**Caenorhabditis elegans CELE_T25B9.1 (Aminotransferase class I/classII large domain-containing protein)**

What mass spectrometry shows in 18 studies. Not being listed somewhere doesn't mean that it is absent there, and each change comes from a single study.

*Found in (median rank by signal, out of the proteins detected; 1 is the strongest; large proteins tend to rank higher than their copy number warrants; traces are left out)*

- whole body; #1000 of 4900 (6 studies, 440 to 2000)
- dauer larva; #1100 of 3100 (1 study)
- larva; #1100 of 3300 (1 study)
- young adult; #1600 of 4900 (1 study)
- whole animal; #1600 of 4700 (4 studies, 1300 to 2500)
- whole organism; #1600 of 4500 (5 studies, 1200 to 2400)

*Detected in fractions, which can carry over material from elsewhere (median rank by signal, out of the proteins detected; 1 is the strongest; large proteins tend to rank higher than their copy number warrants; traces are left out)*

- whole animal, insoluble fraction; #1200 of 3900 (1 study)

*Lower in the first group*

- insoluble protein aggregates from Caenorhabditis elegans | day 6 vs day 0, wild type | 1.9-fold (n=3)
- whole adult C. elegans worms | day 15 vs day 1 of adulthood, wild type | 1.6-fold (n=4)
- whole adult Caenorhabditis elegans worms fed E. coli HT115 | adult day 12 vs adult day 2, both control RNAi | 1.8-fold (n=5)